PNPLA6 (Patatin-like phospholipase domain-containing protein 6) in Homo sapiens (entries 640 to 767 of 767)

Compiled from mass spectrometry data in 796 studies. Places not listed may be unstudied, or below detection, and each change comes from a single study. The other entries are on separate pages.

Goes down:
- EBV infection (7 days) vs uninfected [primary B cells isolated from human peripheral blood and cultured]: 1.5x (n=3)
- EBV infection (14 days) vs uninfected [primary B cells isolated from human peripheral blood and cultured]: 1.5x (n=3)
- BT-549 triple-negative breast cancer cells vs non-tumorigenic MCF-10A cells [human BT-549 breast cancer cells vs human MCF-10A breast epithelial cells]: 12x (n=9)
- day 43 vs day 0 of differentiation [human cerebral organoids derived from stem cells]: 1.4x (n=4)
- day 70 vs day 0 of differentiation [human cerebral organoids derived from stem cells]: 1.3x (n=4)
- cortical organoids (IDMA medium) vs undifferentiated iPSCs [10-week cortical organoids differentiated from human induced pluripotent stem cells vs human induced pluripotent stem cells (UCLiOO017-A-1 line)]: 1.6x (n=3)
- cortical organoids (BrainPhys medium) vs undifferentiated iPSCs [10-week cortical organoids differentiated from human induced pluripotent stem cells vs human induced pluripotent stem cells (UCLiOO017-A-1 line)]: 2.5x (n=3)
- Torin vs DMSO [cultured human cells (FamC set)]: 1.4x (n=4)
- Torin vs DMSO [cultured human cells (FamB set)]: 1.4x (n=4)
- HCMV infection (48 h) vs mock, in ZAP knockout cells [human HFF-1 foreskin fibroblasts]: 1.6x (n=4)
- HCMV infection (72 h) vs mock, in ZAP knockout cells [human HFF-1 foreskin fibroblasts]: 1.8x (n=4)
- 25 µM mitragynine (24 h) vs DMSO vehicle [human HT-29 colorectal adenocarcinoma cells]: 2.2x (n=5)
- 50 µM mitragynine (24 h) vs DMSO vehicle [human HT-29 colorectal adenocarcinoma cells]: quantified only in vehicle control (n=5)
- DMAG-17 (3 days) vs untreated [proliferative early-passage human IMR90 lung fibroblasts]: 1.7x (n=3)
- day 2 vs day 0 of neuronal differentiation [H9 human embryonic stem cells differentiating into induced neurons by NGN2 induction]: 1.3x (n=2)
- day 4 vs day 0 of neuronal differentiation [H9 human embryonic stem cells differentiating into induced neurons by NGN2 induction]: 1.4x (n=2)
- day 6 vs day 0 of neuronal differentiation [H9 human embryonic stem cells differentiating into induced neurons by NGN2 induction]: 1.4x (n=2)
- 9 days of differentiation vs undifferentiated iPSCs [human iPSC-derived NGN2-induced glial-free excitatory neurons (igNeurons) differentiated from iPSCs]: 1.7x (n=3)
- iPSC 201B7 vs parental dermal fibroblasts [human induced pluripotent stem cells 201B7 vs human dermal fibroblasts HDF1388 in culture]: 2.6x (n=3)
- lymphocyte-rich hepatocellular carcinoma vs adjacent normal tissue [formalin-fixed paraffin-embedded liver tissue from patients with hepatocellular carcinoma]: 1.6x (n=13)
- lung tumor vs normal tumor-adjacent tissue [lung tissue of non-small cell lung cancer patients]: 1.7x (n=25)
- CL1-5 cell line vs CL1-0 cell line [membrane proteins from human lung adenocarcinoma cell lines]: 5.4x (n=3)
- long-term estrogen-deprived (LTED) vs parental, both serum-starved and unstimulated [human MCF7 breast cancer cells]: 2x (n=3)
- long-term estrogen-deprived (LTED) cells in their own estrogen-free medium vs parental cells in normal medium [human MCF7 breast cancer cells]: 1.5x (n=3)
- long-term estrogen deprivation vs parental regular medium [human MCF7 breast cancer cells]: 1.6x (n=3)
- interferon gamma (M1 polarisation) vs M-CSF-only control [surface proteins of human monocyte-derived macrophages differentiated in culture from CD14+ blood monocytes]: 1.4x (n=2)
- M2a (M-CSF, then IL-4 and IL-13) vs M1 (GM-CSF, then LPS and IFN-γ) [primary human monocyte-derived macrophages differentiated in vitro from blood CD14+ monocytes]: 12x (n=4)
- M2c (M-CSF, then IL-10) vs M1 (GM-CSF, then LPS and IFN-γ) [primary human monocyte-derived macrophages differentiated in vitro from blood CD14+ monocytes]: 21x (n=4)
- radioresistant OE33R vs parental radiosensitive OE33P [human OE33 oesophageal adenocarcinoma cells]: 1.5x (n=4)
- day 59 duct-like organoids vs day 13 pancreatic progenitors [pancreatic cells differentiated in vitro from human embryonic stem cell line HUES8]: 1.5x (n=3)
- long-term zinc treatment vs untreated [human PC-3 prostate cancer cells]: 1.6x (n=3)
- STAU1 knockdown vs control [human RD embryonal rhabdomyosarcoma cells]: 2x (n=3)
- enlarged cells vs contact-inhibited cells, both in palbociclib for 6 days [human RPE1 cells arrested in G1 with palbociclib]: 1.3x (n=3)
- VZV infection (48 h) vs uninfected [human SK-N-BE2 neuroblastoma cells]: 1.6x (n=12)
- periprosthetic joint infection vs non-infectious arthroplasty failure [sonicate fluid from arthroplasty components removed at revision surgery from people]: 1.8x (n=24)
- SW620 vs SW480 cells [human SW620 colorectal adenocarcinoma cells vs human SW480 colorectal adenocarcinoma cells]: 1.4x (n=3)
- Semliki Forest virus infection vs mock [human THP-1 cells]: 2x (n=4)
- CPSF6 knockdown vs non-silencing control, both at 37 °C [human U-2 OS osteosarcoma cells]: 1.7x (n=4)

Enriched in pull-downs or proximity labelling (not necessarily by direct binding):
- 3xFLAG-AMBRA1 pull-down vs 3xFLAG alone [anti-FLAG pull-downs from human BT-12 atypical teratoid rhabdoid tumor cells]: 3.1x (n=5)
- 3xFLAG-AMBRA1 pull-down vs 3xFLAG alone, both with pevonedistat [anti-FLAG pull-downs from human BT-12 atypical teratoid rhabdoid tumor cells]: 2.1x (n=5)
- 3xFLAG-AMBRA1 pull-down vs 3xFLAG alone [anti-FLAG pull-downs from human BT-16 atypical teratoid rhabdoid tumor cells]: 2.1x (n=5)
- 3xFLAG-AMBRA1 pull-down vs 3xFLAG alone, both with pevonedistat [anti-FLAG pull-downs from human CHLA-266 atypical teratoid rhabdoid tumor cells]: 2.2x (n=5)
- NDUFA9 pull-down vs mitochondrial-targeted control, empty vector, DMSO [streptavidin pull-downs of mitochondrial fractions from human cultured cells expressing TurboID (BF) fusions]: 2.9x (n=3)
- ATP5A pull-down vs mitochondrial-targeted control, empty vector, DMSO [streptavidin pull-downs of mitochondrial fractions from human cultured cells expressing TurboID (BF) fusions]: 2.7x (n=3)
- LNA phosphorothioate SSO pull-down vs beads alone [streptavidin bead pull-downs from lysates of differentiated human KM571 muscle cells]: quantified only in LNA SSO (n=3)
- 2'MOE phosphorothioate SSO pull-down vs beads alone [streptavidin bead pull-downs from lysates of differentiated human KM571 muscle cells]: quantified only in 2'MOE SSO (n=3)
- tcDNA phosphorothioate SSO pull-down vs beads alone [streptavidin bead pull-downs from lysates of differentiated human KM571 muscle cells]: quantified only in tcDNA SSO (n=3)
- tcDNA TSB-C1 pull-down vs beads alone [streptavidin bead pull-downs from lysates of differentiated human KM571 muscle cells]: quantified only in tcDNA TSB-C1 (n=3)
- tcDNA TSB-T3 pull-down vs beads alone [streptavidin bead pull-downs from lysates of differentiated human KM571 muscle cells]: quantified only in tcDNA TSB-T3 (n=3)
- x-alk-IAA probe with UV vs DMSO vehicle [neutravidin pull-downs of clicked probe-labeled proteins from human epithelial cancer cells]: quantified only in x-alk-IAA UV (n=4)
- x-alk-IAA probe with UV vs without UV [neutravidin pull-downs of clicked probe-labeled proteins from human epithelial cancer cells]: quantified only in x-alk-IAA UV (n=4)
- x-alk-TA probe with UV vs without UV [neutravidin pull-downs of clicked probe-labeled proteins from human epithelial cancer cells]: 2.2x (n=4)
- anti-PDZD8 immunoprecipitation vs no-antibody control [immunoprecipitates from DSP-crosslinked human HCT116 cells]: 32x (n=3)
- anti-Protrudin immunoprecipitation vs no-antibody control [immunoprecipitates from DSP-crosslinked human HCT116 cells]: 8.9x (n=3)
- wild-type GCase pull-down vs empty vector control [anti-FLAG pull-downs from human Flp-In T-REx HEK293 cells inducibly expressing V5-FLAG-tagged GCase or empty vector]: 5.7x (n=2)
- E326K GCase pull-down vs empty vector control [anti-FLAG pull-downs from human Flp-In T-REx HEK293 cells inducibly expressing V5-FLAG-tagged GCase or empty vector]: 6.2x (n=2)
- L444P GCase pull-down vs empty vector control [anti-FLAG pull-downs from human Flp-In T-REx HEK293 cells inducibly expressing V5-FLAG-tagged GCase or empty vector]: 5.6x (n=2)
- STIM1-GFP pull-down vs GFP alone [anti-GFP pull-downs from whole cell lysates of human HEK293 cells]: quantified only in WCL STIM1-GFP (n=3)
- GFP-NRBP1 pull-down vs wild-type cells (no GFP), untreated [anti-GFP pull-downs from human HEK293 cells]: 2.6x (n=5, technical repeats)
- GFP-NRBP1 pull-down vs wild-type cells (no GFP), both treated with 0.5 M sorbitol for 30 min [anti-GFP pull-downs from human HEK293 cells]: 3.1x (n=5, technical repeats)
- anti-TOMM20 antibody vs control IgG [antibody-guided proximity-labeling pull-downs from human HEK293T cells]: 30x (n=3)
- Halo-SAP25 del110-119 pull-down vs Halo alone [Halo-tag affinity purifications from transiently transfected human 293T cells]: quantified only in SAP25 del110-119 (n=3)
- COA1-FLAG pull-down vs parental cells without FLAG, Triton X-100 solubilisation [anti-FLAG pull-downs from human HEK293T cells]: 3.1x (n=3)
- APEX2-SEC12 vs APEX2 alone, in TECPR2 mutant cells [human 293T cells expressing APEX2 alone or APEX2-tagged ER exit site components]: quantified only in MUT SEC12 (n=4)
- APEX2-SEC13 vs APEX2 alone, in TECPR2 mutant cells [human 293T cells expressing APEX2 alone or APEX2-tagged ER exit site components]: quantified only in MUT SEC13 (n=4)
- PLD3-FLAG pull-down vs untagged PLD3 control [anti-FLAG pull-downs from human HEK293T cells co-expressing PLD3 and FICD]: 18x (n=3)
- EV RNA-tagged pull-down vs control, 3 h co-incubation [RNA-binding protein pull-downs from human Jurkat T cells co-incubated with EVs from RBE cells]: 6x (n=3)
- EV RNA-tagged pull-down vs control, 5 h co-incubation [RNA-binding protein pull-downs from human Jurkat T cells co-incubated with EVs from RBE cells]: 4.1x (n=3)
- GFP-PRICKLE1 pull-down vs GFP alone [anti-GFP pull-downs from human MDA-MB-231 breast cancer cells stably expressing GFP or GFP-PRICKLE1]: quantified only in GFP-PRICKLE1 (n=2)
- HSP27 immunoprecipitation vs beads-only control [anti-HSP27 immunoprecipitations from human PC-3 prostate cancer cells]: 2.1x (n=3)
- HA-FLAG-CCNF pull-down vs HA-FLAG-TBC1D7 pull-down [anti-HA pull-downs from human SH-SY5Y cells stably expressing HA-FLAG-tagged proteins]: 2.9x (n=3)
- SLAP-Flag pull-down vs control pull-down [anti-Flag pull-downs from human SW620 colorectal cancer cells]: 2.9x (n=3)
- YFP-PML pull-down vs wild-type control pull-down, both untreated [anti-GFP nanobody pull-downs from nuclear extracts of human U2OS cells]: 3x (n=4)
- YFP-PML pull-down vs wild-type control pull-down, both treated with 1 uM arsenic for 2 h [anti-GFP nanobody pull-downs from nuclear extracts of human U2OS cells]: 2.7x (n=4)
- surface-biotinylated capture vs control capture, normoxia [streptavidin pull-downs from human U87MG glioma cells]: 4x (n=3)
- surface-biotinylated capture vs control capture, hypoxia [streptavidin pull-downs from human U87MG glioma cells]: 6.5x (n=3)
- endocytosed biotinylated capture vs control capture, hypoxia [streptavidin pull-downs from human U87MG glioma cells]: 3.6x (n=3)

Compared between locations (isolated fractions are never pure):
- primary adipocytes vs stromal vascular fraction [Homo sapiens]: 1.9x lower (n=7)
- blood outgrowth endothelial cells vs umbilical vein endothelial cells, both untreated [Homo sapiens]: 2x higher (n=3)
- milk fat globule membrane fraction vs intact milk fat globules [washed milk fat globules from human breast milk]: 4.6x higher (n=12)
- immune-enriched vs tumor-enriched cellular neighborhood [archival FFPE triple-negative breast cancer tissue, laser-microdissected cellular neighborhoods]: 2.3x higher (n=4)
- membrane/organelle fraction vs cytosol, resting cells [Homo sapiens CD4+ T cells]: 4.2x higher (n=3)
- isolated cerebral vessels vs bulk cortical tissue [cortical brain tissue of healthy adult humans]: 2.4x higher (n=4)
- fibroblasts vs iPSCs [Homo sapiens]: 1.6x higher (n=3)
- foreskin fibroblasts vs H9 embryonic stem cells [Homo sapiens]: 1.3x higher (n=3)
- foreskin fibroblasts vs HS980 embryonic stem cells [Homo sapiens]: 1.3x higher (n=3)
- immortalized HCMEC/D3 cells vs primary HBMVEC [Homo sapiens]: 2.3x lower (n=3)
- microsomes vs cell lysate [human HEK293T cells expressing cleavable epitope-tagged REEP5]: 2.1x higher (n=3)
- microsomes vs cell lysate [human HEK293T cells expressing cleavable epitope-tagged SEC61b]: 2.4x higher (n=3)
- HepG2 cells vs PH5CH hepatocytes [Homo sapiens]: 4.1x lower (n=3)
- HUVECs vs iPSCs [Homo sapiens]: 2x higher (n=3)
- KURAMOCHI vs OVSAHO cells [Homo sapiens]: 2.9x lower (n=6)
- KURAMOCHI vs CAOV3 cells [Homo sapiens]: 3.6x lower (n=6)
- CD44-negative GLAST-negative oligodendrocyte-like cells vs CD44-positive GLAST-positive astrocyte-like cells [sorted cells of the IDH1-mutant astrocytoma-derived line LGG275 after growth factor withdrawal]: 2.3x lower (n=3)
- MoVes vs small EVs [extracellular vesicles from human MDA-MB-231 breast cancer cells]: 2x higher (n=3)
- islets vs exocrine tissue, non-pregnant [Homo sapiens]: 2.1x higher (n=6)
- whole adipose tissue vs stromal vascular fraction [Homo sapiens]: 1.6x lower (n=7)

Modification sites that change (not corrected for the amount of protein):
- K609 GlyGly(K) remnant of ubiquitin and ISG15 conjugation (Q8IY17): ISG15 knockdown vs control [lipid droplets isolated from oleic acid-treated, Mycobacterium tuberculosis-infected human THP-1 macrophages]: quantified only in Control (n=3)
- S116 phosphorylation (Q8IY17): 10% serum (10 min) vs untreated [human cardiac myocytes (HCM) in culture]: 4.2x lower (n=4)
- S1339 phosphorylation (Q8IY17): monkeypox virus infection (24 h) vs mock [human foreskin fibroblast HFF-1 cells]: quantified only in MPXV 24 h (n=5)
- S1339 phosphorylation (Q8IY17): cisplatin for 24 h vs untreated, V5 control cells [human OVCAR5 ovarian cancer cells]: quantified only in V5 cisplatin 24h (n=4)
- S1339 phosphorylation (Q8IY17): vvDD-IL2 vaccinia virus infection vs mock [human PANC-1 pancreatic carcinoma cells]: 1.5x higher (n=4)
- S1344 phosphorylation (Q8IY17): monkeypox virus infection (24 h) vs mock [human foreskin fibroblast HFF-1 cells]: quantified only in MPXV 24 h (n=5)
- S1344 phosphorylation (Q8IY17): vvDD-IL2 vaccinia virus infection vs mock [human PANC-1 pancreatic carcinoma cells]: 1.6x higher (n=4)
- S354 phosphorylation (Q8IY17): DYRK1A(WT)-SFB overexpression vs parental [human RPE-1 retinal pigment epithelial cells]: 1.5x higher (n=4)
- S362 phosphorylation (Q8IY17): 10% serum (10 min) vs untreated [human HepG2 cells]: 530x higher (n=4)
- S362 phosphorylation (Q8IY17): kinase-dead DYRK1A(K188R)-SFB vs wild-type DYRK1A-SFB overexpression [human RPE-1 retinal pigment epithelial cells]: 3.5x lower (n=4)
- S372 phosphorylation (Q8IY17): 10% serum (10 min) vs untreated [human cardiac myocytes (HCM) in culture]: 4.3x higher (n=4)
- S372 phosphorylation (Q8IY17): bFGF (50 ng/ml, 5 min) vs PBS, both with DMSO pretreatment [human D425 medulloblastoma cells]: 1.7x higher (n=3)
- S372 phosphorylation (Q8IY17): bFGF (50 ng/ml, 5 min) vs PBS, both with Prostetin pretreatment [human D425 medulloblastoma cells]: 1.6x higher (n=3)
- S372 phosphorylation (Q8IY17): 10% serum (10 min) vs untreated [human DLD-1 cells]: 31x higher (n=4)
- S372 phosphorylation (Q8IY17): 10% serum (10 min) vs untreated [human HaCaT cells]: 80x higher (n=4)
- S372 phosphorylation (Q8IY17): 10% serum (10 min) vs untreated [human HepG2 cells]: 54x higher (n=4)
- S372 phosphorylation (Q8IY17): 10% serum (10 min) vs untreated [human MIA PaCa-2 cells]: 3.6x higher (n=4)
- S372 phosphorylation (Q8IY17): 10% serum (10 min) vs untreated [human ML-1 cells]: 9.7x higher (n=4)
- S372 phosphorylation (Q8IY17): okadaic acid vs untreated [human retinal pigment epithelial cells]: 1.9x higher (n=3)
- S372 phosphorylation (Q8IY17): SCF (8 min) vs untreated [human skin-derived mast cells cultured from skin]: quantified only in SCF 8 min (n=3)
- S372 phosphorylation (Q8IY17): SCF (30 min) vs untreated [human skin-derived mast cells cultured from skin]: quantified only in SCF 30 min (n=3)
- S372 phosphorylation (Q8IY17): SCF (8 min) vs untreated [human skin-derived mast cells cultured from foreskin tissue]: quantified only in SCF 8 min (n=3)
- S372 phosphorylation (Q8IY17): SCF (30 min) vs untreated [human skin-derived mast cells cultured from foreskin tissue]: quantified only in SCF 30 min (n=3)
- S420 phosphorylation (Q8IY17): 10% serum (10 min) vs untreated [human DLD-1 cells]: 1.5x higher (n=4)
- S420 phosphorylation (Q8IY17): 10% serum (10 min) vs untreated [human ML-1 cells]: 3.7x higher (n=4)
- S420 phosphorylation (Q8IY17): M2a (M-CSF, then IL-4 and IL-13) vs M1 (GM-CSF, then LPS and IFN-γ) [primary human monocyte-derived macrophages differentiated in vitro from blood CD14+ monocytes]: 8.7x lower (n=4)
- S420 phosphorylation (Q8IY17): 1Ins analog (10 nM, 15 min) vs unstimulated [human SH-SY5Y neuroblastoma cells, serum-starved for 4 h]: 2.2x higher (n=6)
- S448 phosphorylation (Q8IY17): 10% serum (10 min) vs untreated [human cardiac myocytes (HCM) in culture]: 2.4x higher (n=4)
- S448 phosphorylation (Q8IY17): 10% serum (10 min) vs untreated [human DLD-1 cells]: 11x higher (n=4)
- S448 phosphorylation (Q8IY17): 10% serum (10 min) vs untreated [human ML-1 cells]: 2.4x higher (n=4)
- T359 phosphorylation (Q8IY17): 10% serum (10 min) vs untreated [human HaCaT cells]: 2.6x lower (n=4)